## Arabidopsis thaliana etiolated seedlings: proteome after 96 h of white light versus darkness (1 to 369 of 2219)

Col-0 seedlings were grown for three days in darkness without sucrose, so they were etiolated and held etioplasts instead of chloroplasts. They were then exposed to continuous white light, which triggers de-etiolation: the prolamellar body breaks down, thylakoid membranes form and the seedlings green and begin to photosynthesize. Whole seedlings harvested after 96 hours of light were compared with seedlings harvested in the dark just before illumination.

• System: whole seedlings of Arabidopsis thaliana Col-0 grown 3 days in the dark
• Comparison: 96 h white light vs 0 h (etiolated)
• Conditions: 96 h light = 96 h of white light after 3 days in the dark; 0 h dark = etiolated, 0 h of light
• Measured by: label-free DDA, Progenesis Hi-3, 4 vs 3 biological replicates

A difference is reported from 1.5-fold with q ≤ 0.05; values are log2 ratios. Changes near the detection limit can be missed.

Of 5018 proteins compared, 1212 were higher and 1007 lower in “96 h light” than in “0 h dark”.

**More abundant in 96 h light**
AB hydrolase-1 domain-containing protein (At5g38520): +11.1, q=1e-05; AT1G15820.1: +9.3, q=3e-08; Histone deacetylase 14, chloroplastic (HDA14): +8.6, q=0.0008; Uncharacterized protein At5g50100, chloroplastic (At5g50100): +8.4, q=0.007; Toll/interleukin-1 receptor-like protein (TIR): +8.4, q=0.0005; Chlorophyll a-b binding protein 1, chloroplastic (LHCB1.3): +7.4, q=3e-08; Chlorophyll a-b binding protein CP26, chloroplastic (LHCB5): +7.1, q=3e-08; Light-harvesting complex-like protein OHP2, chloroplastic (OHP2): +6.8, q=1e-06; Photosystem I reaction center subunit III, chloroplastic (PSAF): +6.7, q=8e-08; Photosystem II protein D1 (psbA): +6.5, q=4e-06; (S)-ureidoglycine aminohydrolase (UGLYAH): +6.5, q=0.0009; Photosystem I chlorophyll a/b-binding protein 2, chloroplastic (LHCA2): +6.4, q=4e-06; UDP-glycosyltransferase 75C1 (UGT75C1): +6.2, q=0.01; AT4g12830/T20K18_180 (At4g12830): +6.2, q=0.001; Oxygen-evolving enhancer protein 3-2, chloroplastic (PSBQ2): +6.1, q=8e-08; UPF0496 protein At3g28270 (At3g28270): +6.0, q=0.004; Protein PIR (PIR): +5.8, q=0.02; Allene oxide cyclase 2, chloroplastic (AOC2): +5.7, q=0.0003; Beta-D-glucopyranosyl abscisate beta-glucosidase (BGLU18): +5.7, q=8e-06; Nuclear transcription factor Y subunit B-3 (NFYB3/NFYB2): +5.7, q=0.0006; Allene oxide cyclase 1, chloroplastic (AOC1): +5.6, q=0.0004; Photosystem I reaction center subunit II-1, chloroplastic (psaD1): +5.6, q=5e-08; Photosystem II reaction center protein H (psbH): +5.6, q=2e-07; Large ribosomal RNA subunit accumulation protein YCED homolog 2, chloroplastic (At3g19800): +5.6, q=0.02; Plant/protein (At3g61870): +5.5, q=7e-07; Chlorophyll a-b binding protein 2.2, chloroplastic (LHCB2.2/LHCB2.1/LHCB2.4): +5.5, q=1e-06; Probable NAD(P)H dehydrogenase (quinone) FQR1-like 3 (At5g58800): +5.5, q=2e-06; Photosystem I reaction center subunit IV A, chloroplastic (PSAE1): +5.4, q=6e-08.
Ribulose bisphosphate carboxylase small subunit 1B, chloroplastic (RBCS-1B): +5.4, q=1e-06; DEAD-box ATP-dependent RNA helicase 7 (RH7): +5.4, q=6e-05; Cytochrome b559 subunit alpha (psbE): +5.3, q=3e-08; Chlorophyll a-b binding protein 6, chloroplastic (LHCA1): +5.3, q=5e-06; Photosystem I chlorophyll a/b-binding protein 3-1, chloroplastic (LHCA3): +5.3, q=3e-08; Chlorophyll a-b binding protein CP29.2, chloroplastic (LHCB4.2): +5.2, q=1e-07; UDP-glycosyltransferase 74C1 (UGT74C1): +5.2, q=0.0003; FAD/NAD(P)-binding oxidoreductase family protein (At1g57770): +5.1, q=3e-06; Photosystem II reaction center protein L (psbL): +5.1, q=3e-05; Photosystem I reaction center subunit XI, chloroplastic (PSAL): +5.1, q=9e-08; Protein CURVATURE THYLAKOID 1B, chloroplastic (CURT1B): +5.1, q=1e-06; Photosystem II CP47 reaction center protein (psbB): +5.1, q=2e-07; Chlorophyll a-b binding protein CP29.1, chloroplastic (LHCB4.1): +5.1, q=2e-06; Ribulose bisphosphate carboxylase large chain (rbcL): +5.1, q=1e-07; (thale cress) hypothetical protein (At5g24165): +5.1, q=0.0001; ATP synthase subunit alpha, chloroplastic (atpA): +5.1, q=8e-08; Beta carbonic anhydrase 1, chloroplastic (BCA1): +5.1, q=1e-06; Ribulose bisphosphate carboxylase/oxygenase activase, chloroplastic (RCA): +5.0, q=6e-08; Granule-bound starch synthase 1, chloroplastic/amyloplastic (GBSS1): +5.0, q=0.0002; Protein TIC 62, chloroplastic (TIC62): +5.0, q=9e-07; F1N19.7 (At1g64500): +5.0, q=0.008; AT2G34430.1: +5.0, q=6e-06; ATP synthase gamma chain 1, chloroplastic (ATPC1): +5.0, q=3e-08; Pyruvate, phosphate dikinase regulatory protein 1, chloroplastic (RP1): +5.0, q=2e-05; Non-lysosomal glucosylceramidase (At1g33700): +5.0, q=0.0008; UDP-glycosyltransferase 79B2 (UGT79B2/UGT79B4/UGT79B3): +4.9, q=0.0002; Photosystem II CP43 reaction center protein (psbC): +4.9, q=2e-06; Protein PLASTID TRANSCRIPTIONALLY ACTIVE 16, chloroplastic (PTAC16): +4.9, q=1e-07.
Ribulose bisphosphate carboxylase small subunit 1A, chloroplastic (RBCS-1A): +4.9, q=3e-07; Chloroplast stem-loop binding protein of 41 kDa b, chloroplastic (CSP41B): +4.9, q=8e-08; F3M18.16 (At1g28400): +4.9, q=0.008; Oxygen-evolving enhancer protein 2-1, chloroplastic (PSBP1): +4.8, q=8e-08; Expressed protein (At2g21960): +4.8, q=2e-05; Photosystem II 10 kDa polypeptide, chloroplastic (PSBR): +4.8, q=8e-08; Palmitoyl-monogalactosyldiacylglycerol delta-7 desaturase, chloroplastic (ADS3): +4.7, q=0.007; Oxygen-evolving enhancer protein 1-1, chloroplastic (PSBO1): +4.7, q=8e-08; Ribulose bisphosphate carboxylase small subunit 2B, chloroplastic (RBCS-2B): +4.7, q=6e-06; Aconitate hydratase 1 (ACO1): +4.7, q=6e-05; Calvin cycle protein CP12-2, chloroplastic (CP12-2): +4.6, q=1e-07; ATP synthase subunit beta, chloroplastic (atpB): +4.6, q=2e-07; Anthocyanidin 3-O-glucoside 2'''-O-xylosyltransferase (A3G2XYLT): +4.6, q=0.0003; Shewanella-like protein phosphatase 1 (SLP1): +4.6, q=0.02; Oxygen-evolving enhancer protein 1-2, chloroplastic (PSBO2): +4.6, q=8e-08; Expansin-B3 (EXPB3): +4.6, q=0.002; Zeaxanthin epoxidase, chloroplastic (ZEP): +4.6, q=1e-06; Photosystem I P700 chlorophyll a apoprotein A1 (psaA): +4.6, q=2e-07; Photosystem I reaction center subunit VI-2, chloroplastic (PSAH2/PSAH1): +4.6, q=0.0002; Photosystem I assembly protein Ycf4 (ycf4): +4.6, q=5e-05; Photosystem II D2 protein (psbD): +4.5, q=2e-07; 2,3-bisphosphoglycerate-independent phosphoglycerate mutase (At3g53470): +4.5, q=8e-05; ATP synthase subunit b, chloroplastic (atpF): +4.4, q=1e-05; MLP-like protein 328 (MLP328): +4.4, q=8e-06; Nudix hydrolase 15, mitochondrial (NUDT15): +4.4, q=0.004; Probable xyloglucan endotransglucosylase/hydrolase protein 6 (XTH6): +4.4, q=5e-05; Fructose-bisphosphate aldolase 1, chloroplastic (FBA1): +4.3, q=2e-07; Cytochrome P450 71B6 (CYP71B6): +4.3, q=0.002.
Glyceraldehyde-3-phosphate dehydrogenase GAPA2, chloroplastic (GAPA2): +4.3, q=6e-08; Protein CHLORORESPIRATORY REDUCTION 42, chloroplastic (CRR42): +4.3, q=3e-06; Nodulin-related protein 2 (At1g13930): +4.2, q=4e-07; NAD(P)H-quinone oxidoreductase subunit M, chloroplastic (ndhM): +4.2, q=1e-06; Lycopene beta cyclase, chloroplastic (LCY1): +4.2, q=0.0002; Lipoxygenase 2, chloroplastic (LOX2): +4.2, q=2e-06; Thioredoxin-like protein AAED1, chloroplastic (At2g37240): +4.2, q=6e-05; Photosystem I reaction center subunit IV B, chloroplastic (PSAE2): +4.2, q=3e-07; Chlorophyll a-b binding protein 3, chloroplastic (LHCB3): +4.2, q=1e-05; Photosynthetic NDH subunit of subcomplex B 5, chloroplastic (PNSB5): +4.1, q=2e-06; 1-acyl-sn-glycerol-3-phosphate acyltransferase (At1g64355): +4.1, q=2e-05; Serine--glyoxylate aminotransferase (AGT1): +4.1, q=1e-06; Small ribosomal subunit protein uS7cz/uS7cy (rps7-A): +4.1, q=1e-06; Phosphoribulokinase, chloroplastic (At1g32060): +4.1, q=5e-07; NAD(P)H-quinone oxidoreductase subunit H, chloroplastic (ndhH): +4.1, q=0.005; ATP synthase mitochondrial F1 complex assembly factor 1 (At2g34050): +4.1, q=1e-06; non-specific serine/threonine protein kinase (At5g09890): +4.1, q=0.01; Valine--tRNA ligase, chloroplastic/mitochondrial 2 (EMB2247): +4.1, q=0.0008; Glutaredoxin-C5, chloroplastic (GRXC5): +4.1, q=0.02; Septum site-determining protein minD homolog, chloroplastic (MIND1): +4.1, q=0.003; Cytochrome b6 (petB): +4.0, q=2e-07; Magnesium protoporphyrin IX methyltransferase, chloroplastic (CHLM): +4.0, q=9e-08; AT3G25820 protein (At3g25820): +4.0, q=0.0004; Glyceraldehyde-3-phosphate dehydrogenase GAPA1, chloroplastic (GAPA1): +4.0, q=8e-08; Large ribosomal subunit protein bL19cy (At5g47190): +4.0, q=6e-06; PX domain-containing protein EREL1 (EREL1): +3.9, q=9e-06; Uncharacterized protein (At2g23390): +3.9, q=0.0001; AT2G23670.1: +3.9, q=4e-07.
Lycopene epsilon cyclase, chloroplastic (LUT2): +3.9, q=9e-05; Phosphoenolpyruvate carboxylase family protein (At2g43180): +3.9, q=0.04; Large ribosomal subunit protein uL16c (rpl16): +3.9, q=7e-07; Beta carbonic anhydrase 2, chloroplastic (BCA2): +3.9, q=8e-08; Carboxyl-terminal-processing peptidase 1, chloroplastic (CTPA1): +3.8, q=5e-05; CDGSH iron-sulfur domain-containing protein NEET (NEET): +3.8, q=4e-07; Cytochrome b6-f complex iron-sulfur subunit, chloroplastic (petC): +3.8, q=3e-07; Putative elongation factor TypA-like SVR3, chloroplastic (SVR3): +3.8, q=4e-06; Protein PLASTID MOVEMENT IMPAIRED 1 (PMI1): +3.8, q=5e-05; Uncharacterized protein (At1g18060): +3.8, q=0.004; Photosystem II 22 kDa protein, chloroplastic (PSBS): +3.8, q=9e-08; ATP-dependent Clp protease adapter protein CLPS1, chloroplastic (CPLS1): +3.8, q=0.0009; Divinyl chlorophyllide a 8-vinyl-reductase, chloroplastic (DVR): +3.8, q=2e-05; Fructose-bisphosphate aldolase 2, chloroplastic (FBA2): +3.8, q=2e-07; NAD(P)H-quinone oxidoreductase subunit I, chloroplastic (ndhI): +3.8, q=1e-06; NAD(P)H-quinone oxidoreductase subunit K, chloroplastic (ndhK): +3.7, q=6e-05; Sedoheptulose-1,7-bisphosphatase, chloroplastic (At3g55800): +3.7, q=7e-07; Alcohol dehydrogenase-like 7 (At5g42250): +3.7, q=3e-05; Transmembrane protein (At2g05310): +3.7, q=0.004; Glyceraldehyde-3-phosphate dehydrogenase GAPB, chloroplastic (GAPB): +3.7, q=8e-08; Phosphoglycerate kinase 1, chloroplastic (PGK1): +3.7, q=6e-07; Flavin mononucleotide hydrolase 1, chloroplatic (FHY1): +3.7, q=0.0007; Fructose-1,6-bisphosphatase 1, chloroplastic (CFBP1): +3.6, q=8e-08; Photosystem II stability/assembly factor HCF136, chloroplastic (HCF136): +3.6, q=5e-07; Serine/threonine-protein kinase STN7, chloroplastic (STN7): +3.6, q=0.01; Small ribosomal subunit protein uS4c (rps4): +3.6, q=1e-05; Two-component response regulator ARR9 (ARR9): +3.6, q=0.01; Glycerophosphodiester phosphodiesterase GDPDL1 (GDPDL1): +3.6, q=6e-05.
Protein CURVATURE THYLAKOID 1A, chloroplastic (CURT1A): +3.6, q=3e-07; Uncharacterized protein At3g47070 (At3g47070): +3.6, q=7e-07; Elongation factor G, chloroplastic (CPEFG): +3.6, q=1e-06; ATP-dependent zinc metalloprotease FTSH 2, chloroplastic (FTSH2): +3.6, q=3e-07; Beta-amylase 3, chloroplastic (BAM3): +3.5, q=4e-06; ATP synthase subunit delta, chloroplastic (ATPD): +3.5, q=3e-07; Glycolate oxidase 1 (GLO1): +3.5, q=3e-07; ATP synthase epsilon chain, chloroplastic (atpE): +3.5, q=3e-07; ATPase b'-subunit (At4g32260): +3.5, q=7e-07; HXXXD-type acyl-transferase family protein (At3g50270): +3.5, q=5e-05; AT5G36700.1: +3.5, q=7e-07; Phosphoglucan phosphatase LSF1, chloroplastic (LSF1): +3.4, q=0.0002; Stromal processing peptidase, chloroplastic (SPP): +3.4, q=2e-05; Aspartokinase 2, chloroplastic (AK2/AK3): +3.4, q=0.0002; Chlorophyll a-b binding protein 4, chloroplastic (LHCA4): +3.4, q=0.003; Allene oxide synthase, chloroplastic (CYP74A): +3.4, q=4e-05; Glutamate--glyoxylate aminotransferase 1 (GGAT1): +3.4, q=3e-06; Glutamate--glyoxylate aminotransferase 2 (GGAT2): +3.4, q=5e-06; NAD(P)H-quinone oxidoreductase subunit 5, chloroplastic (ndhF): +3.4, q=0.005; Small ribosomal subunit protein uS19c (rps19): +3.4, q=6e-06; Oxygen-evolving enhancer protein 3-1, chloroplastic (PSBQ1): +3.4, q=7e-07; EF-hand domain-containing protein (At2g35800): +3.4, q=0.009; Rhodanese-like domain-containing protein 9, chloroplastic (STR9): +3.4, q=7e-06; DNA-directed RNA polymerase subunit beta'' (rpoC2): +3.4, q=9e-05; Peptidyl-prolyl cis-trans isomerase CYP26-2, chloroplastic (CYP26-2): +3.4, q=0.003; Flavonol synthase/flavanone 3-hydroxylase (FLS1): +3.4, q=1e-06; 1-deoxy-D-xylulose-5-phosphate synthase, chloroplastic (DXS): +3.4, q=6e-05; Transmembrane protein, putative (DUF2358) (At1g65230): +3.4, q=0.003.
DNA-binding bromodomain-containing protein (At1g58025): +3.4, q=0.0008; Cytochrome c biogenesis protein CCS1, chloroplastic (CCS1): +3.4, q=0.0002; acylphosphatase (At5g03370): +3.4, q=9e-05; Large ribosomal subunit protein uL15c (RPL15): +3.4, q=6e-06; Ribulose bisphosphate carboxylase/oxygenase activase, chloroplastic (At1g73110): +3.3, q=2e-06; AT5G37360.1: +3.3, q=0.002; 3-ketoacyl-CoA thiolase 5, peroxisomal (KAT5): +3.3, q=0.001; AT5G17170.1: +3.3, q=0.001; AT5g42660/MJB21_3 (AT5G42660.1): +3.3, q=0.006; Large ribosomal subunit protein uL2cz/uL2cy (rpl2-A): +3.3, q=8e-06; Peptidyl-prolyl cis-trans isomerase CYP37, chloroplastic (CYP37): +3.3, q=1e-05; Polynucleotide adenylyltransferase family protein (At1g22660): +3.3, q=0.0001; DAC (At3g17930): +3.3, q=0.0003; NAD(P)-binding Rossmann-fold superfamily protein (At1g66130): +3.3, q=0.0001; Small ribosomal subunit protein uS8c (rps8): +3.3, q=6e-06; (thale cress) hypothetical protein (At4g24130): +3.3, q=0.001.

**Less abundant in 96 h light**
UDP-glucose 4-epimerase 2 (UGE2/UGE5): -7.0, q=0.03; Myosin heavy chain-like protein (At5g59210): -7.0, q=0.03; At3g28670 (At3g28670): -6.6, q=0.01; Non-specific lipid-transfer protein 2 (LTP2): -6.5, q=0.003; NADH dehydrogenase [ubiquinone] 1 beta subcomplex subunit 3-B (At1g14450): -6.4, q=0.04; Uncharacterized protein (At1g56660): -6.2, q=0.006; S-adenosyl-L-methionine-dependent methyltransferases superfamily protein (At1g69526): -6.1, q=0.02; PRA1 family protein F3 (PRA1F3): -6.0, q=0.0001; AT1G64110 protein (At1g64110): -5.9, q=0.02; Nuclear transcription factor Y subunit B-1 (NFYB1): -5.9, q=0.03; BSD domain-containing protein (At2g10950): -5.6, q=0.02; Oil body-associated protein 1B (OBAP1B): -5.5, q=0.002; Terpenoid synthase 30 (TPS30): -5.5, q=0.03; Tudor/PWWP/MBT superfamily protein (At5g10950): -5.5, q=0.002; Nucleolin (At1g65090): -5.4, q=0.001; Inositol oxygenase 2 (MIOX2): -5.3, q=3e-05; Putative glutamine amidotransferase GAT1_2.1 (GAT1_2.1): -5.1, q=0.0001; Oleosin 18.5 kDa (At4g25140): -5.0, q=0.005.
Acyl carrier protein 1, mitochondrial (MTACP1): -4.9, q=0.004; Protein disulfide-isomerase 5-4 (PDIL5-4): -4.9, q=0.003; Endoglucanase 8 (CEL1): -4.7, q=8e-05; Oleosin 20.3 kDa (OL2): -4.5, q=0.002; Protochlorophyllide reductase A, chloroplastic (PORA): -4.4, q=1e-06; Benzoate--CoA ligase, peroxisomal (AAE20/AAE12): -4.4, q=0.002; Golgin candidate 4 (GC4/GC3): -4.3, q=0.003; Myosin-7 (XI-A): -4.2, q=0.007; Embryo-specific protein ATS3 (ATS3): -4.2, q=0.0002; TPR5 (At1g56440): -4.2, q=0.01; Endoglucanase 20 (At4g23560): -4.2, q=9e-05; (thale cress) hypothetical protein (At5g66780): -4.1, q=2e-05; Protein BIIDXI (BDX): -4.1, q=0.001; Probable apyrase 3 (APY3): -4.1, q=0.01; AT5G05480.1: -4.0, q=0.0008; At1g47970 (At1g47970): -4.0, q=0.01; Zinc-finger homeodomain protein 5 (ZHD5): -4.0, q=0.0004; Polyketide cyclase/dehydrase and lipid transport superfamily protein (At2g25770): -4.0, q=0.0002.
Uncharacterized protein At5g57000 (At5g57000): -4.0, q=0.0006; O-fucosyltransferase 15 (OFUT15/OFUT2): -3.9, q=0.03; 17.7 kDa class II heat shock protein (HSP17.7): -3.9, q=0.001; AT5G45480.1: -3.9, q=0.0007; Patatin-like protein 3 (PLP3): -3.8, q=0.0007; 2-oxoisovalerate dehydrogenase subunit alpha 2, mitochondrial (At5g09300/At1g21400): -3.8, q=0.004; Pinoresinol reductase 1 (PRR1): -3.8, q=0.009; DNA-directed RNA polymerase subunit beta (At3g16200): -3.8, q=0.0002; Probable serine/threonine-protein kinase At1g01540 (At1g01540): -3.7, q=0.001; Allantoinase (ALN): -3.7, q=0.002; Germin-like protein subfamily 1 member 18 (GLP2A/GLP5A): -3.7, q=2e-05; Isoprenylcysteine alpha-carbonyl methylesterase ICME (ICME): -3.7, q=0.04; Molybdopterin synthase catalytic subunit (MOCS2): -3.6, q=0.02; Probable pectinesterase/pectinesterase inhibitor 36 (PME36): -3.6, q=0.0004; Fatty acyl-CoA reductase 1 (FAR1): -3.6, q=0.002; Uncharacterized protein (At1g23170): -3.5, q=0.0003; Peptide methionine sulfoxide reductase B9 (MSRB9): -3.5, q=1e-05; (thale cress) hypothetical protein (At2g25800): -3.5, q=0.002.
non-specific serine/threonine protein kinase (At4g01330): -3.5, q=0.006; phosphoglucomutase (alpha-D-glucose-1,6-bisphosphate-dependent) (At1g70820): -3.5, q=7e-05; At5g01670 (At5g01670): -3.4, q=6e-06; Phosphatidate cytidylyltransferase 1 (CDS1): -3.4, q=0.001; Probable dehydrin LEA (LEA): -3.4, q=2e-05; AIG2-like protein A (AIG2LA): -3.4, q=6e-05; Pyruvate decarboxylase 3 (PDC3): -3.4, q=0.005; Phytochrome A (PHYA): -3.4, q=0.0004; 12S seed storage protein CRA1 (CRA1): -3.4, q=0.02; AT3G08670.1: -3.3, q=0.01; Protein ABA AND ROS SENSITIVE 1 (ARS1): -3.3, q=0.04; DNA gyrase subunit B, mitochondrial (GYRBM): -3.3, q=0.04; Ankyrin repeat family protein (At4g19150): -3.3, q=0.01; 12S seed storage protein CRC (CRC): -3.3, q=0.01; Cryptochrome-2 (CRY2): -3.3, q=0.001; 1-Cys peroxiredoxin PER1 (PER1): -3.3, q=6e-06; SEED MATURATION PROTEIN 1 (SMP1): -3.2, q=6e-05; Hypersensitive-induced response protein 1 (HIR1): -3.2, q=0.04.
Pectinesterase inhibitor 7 (PMEI7): -3.2, q=1e-05; Outer envelope pore protein 16-2, chloroplastic (OEP162): -3.2, q=0.0006; Protein EXORDIUM (EXO): -3.2, q=0.004; Probable arabinose 5-phosphate isomerase (SETH3): -3.2, q=0.02; WD repeat-containing protein DWA2 (DWA2): -3.1, q=0.03; Probable protein phosphatase 2C 54 (At4g11040): -3.1, q=0.0006; Isocitrate lyase (ICL): -3.1, q=0.0004; Protein AIG2 C (AIG2C): -3.1, q=0.01; Stress-induced protein KIN2-like (At3g02480): -3.1, q=0.0006; DEAD-box ATP-dependent RNA helicase 47, mitochondrial (RH47): -3.0, q=0.005; Dormancy-associated protein 1 (DRM1): -3.0, q=0.001; At2g23110 (At2g23110): -3.0, q=7e-05; IAA-amino acid hydrolase ILR1 (ILR1): -3.0, q=0.03; Oleosin (At2g25890): -3.0, q=0.04; Alcohol dehydrogenase-like protein (At3g26770): -3.0, q=0.001; Acetylserotonin O-methyltransferase (ASMT): -3.0, q=0.003; (thale cress) hypothetical protein (At1g02700): -3.0, q=3e-06; Putative cytochrome c oxidase subunit 6b-like (At1g32710): -3.0, q=0.0009.
Ubiquitin fusion degradation UFD1 family protein (At4g38930): -3.0, q=0.009; Zinc finger ZPR1-type domain-containing protein (At5g22480): -3.0, q=0.03; Desiccation-like protein (At1g47980): -2.9, q=0.002; Uncharacterized protein At1g76060 (At1g76060): -2.9, q=0.008; Vacuolar-processing enzyme delta-isozyme (dVPE): -2.9, q=0.001; AT1G19900.1: -2.8, q=0.01; non-specific serine/threonine protein kinase (At1g03920): -2.8, q=0.009; Endoglucanase 17 (At4g02290/CEL5/At2g44540/…): -2.8, q=0.003; Reticulon-like protein B8 (RTNLB8): -2.8, q=0.001; Probable aquaporin TIP3-2 (TIP3-2/TIP3-1): -2.8, q=0.003; Coiled-coil domain-containing protein SCD2 (At5g13260): -2.8, q=0.0002; Cysteine-rich receptor-like protein kinase 34 (CRK34/CRK14/CRK25/…): -2.8, q=0.009; Vacuolar protein-sorting-associated protein 33 homolog (VPS33): -2.8, q=0.03; Costars family protein At4g33640 (At4g33640): -2.8, q=5e-06; Serine carboxypeptidase-like 9 (SCPL9): -2.8, q=0.02; Malate synthase (MLS): -2.8, q=2e-07; Squalene synthase 1 (SQS1): -2.8, q=0.002; Protein EARLY RESPONSIVE TO DEHYDRATION 15 (ERD15): -2.7, q=0.001.
(thale cress) hypothetical protein (At1g14950): -2.7, q=2e-06; Probable calcium-binding protein CML43 (CML43): -2.7, q=2e-06; GDSL esterase/lipase At3g48460 (At3g48460): -2.7, q=3e-05; (thale cress) hypothetical protein (At4g31830): -2.7, q=9e-06; Probable pectinesterase/pectinesterase inhibitor 44 (PME44): -2.7, q=0.0004; Putative E3 ubiquitin-protein ligase XBAT35 (XBAT35): -2.7, q=4e-05; Peroxidase 36 (PER36): -2.7, q=0.006; Patellin-5 (PATL5): -2.7, q=5e-05; Berberine bridge enzyme-like 28 (At5g44440): -2.7, q=0.01; Peroxisome biogenesis protein 22 (PEX22): -2.7, q=0.0009; UDP-glycosyltransferase 72D1 (UGT72D1): -2.6, q=0.008; Pectinesterase inhibitor 12 (PMEI12): -2.6, q=5e-05; Methionine gamma-lyase (MGL): -2.6, q=5e-05; Probable UMP-CMP kinase 2 (UMK2): -2.6, q=7e-05; Coatomer subunit zeta-1 (At1g60970): -2.6, q=0.008; Uncharacterized protein (At1g29090): -2.6, q=0.0003; ABC transporter G family member 35 (ABCG35): -2.6, q=2e-05; Expansin-like A1 (EXLA1): -2.6, q=0.0003.
Probable glutathione peroxidase 3, mitochondrial (GPX3): -2.6, q=0.03; Tubulin-folding cofactor E (TFCE): -2.6, q=0.002; Probable receptor-like protein kinase At5g61350 (At5g61350): -2.6, q=0.008; 1-aminocyclopropane-1-carboxylate oxidase 5 (At1g77330): -2.6, q=2e-06; ABC transporter B family member 19 (ABCB19): -2.6, q=3e-05; Cellulose synthase-like protein D3 (CSLD3): -2.6, q=0.006; Late embryogenesis abundant protein ECP63 (ECP63): -2.6, q=3e-06; Auxilin-related protein 2 (At4g12770): -2.6, q=2e-05; Ras-related protein RABA3 (RABA3): -2.6, q=0.005; Oil body-associated protein 1A (OBAP1A): -2.5, q=1e-05; Small nuclear ribonucleoprotein SmD3a (SMD3A): -2.5, q=0.002; Eukaryotic aspartyl protease family protein (At5g19100): -2.5, q=0.01; (thale cress) hypothetical protein (At4g27530): -2.5, q=0.0005; Sterol carrier protein 2 (SCP2): -2.5, q=7e-06; Zinc finger CCCH domain-containing protein 64 (At5g56900): -2.5, q=0.04; Beta-fructofuranosidase, insoluble isoenzyme CWINV6 (CWINV6): -2.5, q=0.01; Probable alkaline/neutral invertase B (INVB): -2.5, q=0.006; Cytosolic calcium-binding protein 2 (CCaP2): -2.5, q=2e-05.
Ras-related protein RABA2b (RABA2B): -2.5, q=0.004; Probable xyloglucan endotransglucosylase/hydrolase protein 17 (XTH17): -2.4, q=0.0008; Vicilin-like seed storage protein At4g36700 (At4g36700): -2.4, q=0.005; Calcium-binding protein CML24 (CML24): -2.4, q=1e-05; AT4g30600/F17I23_60 (At4g30600): -2.4, q=0.002; UDP-glucose 4-epimerase 4 (UGE4): -2.4, q=0.02; At2g21820 (At2g21820): -2.4, q=4e-06; AT5G41140.1: -2.4, q=0.02; GPI transamidase component family protein / Gaa1-like family protein (At5g19130): -2.4, q=0.02; Hexokinase-like 1 protein (At1g47840): -2.4, q=0.02; NADH dehydrogenase [ubiquinone] 1 alpha subcomplex subunit 12 (At4g26965): -2.4, q=0.03; Xyloglucan galactosyltransferase MUR3 (MUR3): -2.4, q=0.04; Pectin lyase-like superfamily protein (At3g61490): -2.4, q=8e-05; Late embryogenesis abundant protein (LEA) family protein (At3g17520): -2.4, q=4e-05; GDSL esterase/lipase At4g18970 (At4g18970): -2.4, q=1e-05; Major facilitator superfamily protein (At3g01930): -2.4, q=0.0008; Cytidine deaminase 1 (CDA1): -2.4, q=0.0007; Late embryogenesis abundant protein (LEA) family protein (At5g44310): -2.4, q=2e-06.
Enoyl-CoA delta isomerase 3 (ECI3): -2.3, q=0.05; ATP-dependent Clp protease proteolytic subunit 2, mitochondrial (CLPP2): -2.3, q=0.01; Protein STRICTOSIDINE SYNTHASE-LIKE 5 (SSL5): -2.3, q=0.05; Late embryogenesis abundant protein 7 (LEA7): -2.3, q=0.0009; Arabinosyltransferase XEG113 (XEG113): -2.3, q=0.002; Uncharacterized protein At3g04470 (At3g04470): -2.3, q=0.04; Protein MOTHER of FT and TFL1 (MFT): -2.3, q=0.0008; Uncharacterized protein (At1g04660): -2.3, q=0.0005; AT5G58210.1: -2.3, q=0.0006; Probable methyltransferase PMT7 (At5g04060): -2.3, q=0.002; Glucan endo-1,3-beta-glucosidase 14 (At2g27500): -2.3, q=0.0002; Auxilin-related protein 1 (AUXI1): -2.3, q=4e-06; GDP-mannose 4,6 dehydratase 1 (GMD1): -2.3, q=0.0004; Xyloglucan endotransglucosylase/hydrolase protein 19 (XTH19): -2.3, q=0.002; Probable xyloglucan endotransglucosylase/hydrolase protein 18 (XTH18): -2.3, q=0.001; ARF guanine-nucleotide exchange factor GNL1 (GNL1): -2.3, q=0.005; Calcium-binding protein CML19 (CML19): -2.3, q=0.002; Hypersensitive-induced response protein 4 (HIR4): -2.3, q=0.03.
Patatin-like protein 1 (PLP1/PLP5): -2.3, q=0.003; Probable galactinol--sucrose galactosyltransferase 2 (RFS2): -2.3, q=0.001; Aspartic proteinase A3 (APA3): -2.3, q=0.0003; Probable eukaryotic translation initiation factor 5-2 (At1g77840): -2.3, q=0.02.

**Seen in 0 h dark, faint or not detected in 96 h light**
AT4G29960.1: 3/3 replicates.

Light-harvesting and reaction-centre proteins of both photosystems, such as LHCB1.3, LHCB5, PSAF, psbA and psaD1, together with the Rubisco small subunit, rise strongly. In the other direction, protochlorophyllide reductase A (PORA), the etioplast enzyme that needs light to convert protochlorophyllide, falls, as do oleosins and an oil body-associated protein, which fits the use of seed oil reserves. The fold changes are very large because many photosynthetic proteins are barely detectable in dark-grown seedlings, and part of the difference reflects four more days of seedling growth as well as light itself.